A0A287DVN5 (Uncharacterized protein) in Hordeum vulgare

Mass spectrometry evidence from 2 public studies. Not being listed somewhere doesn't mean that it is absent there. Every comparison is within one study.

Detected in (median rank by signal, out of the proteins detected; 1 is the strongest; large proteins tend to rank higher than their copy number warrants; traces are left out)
root — #570 of 1900 (1 study)
root tip — #1700 of 3900 (1 study)

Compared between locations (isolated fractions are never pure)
shoot vs root, untreated — Hordeum vulgare — quantified only in root control (n=3)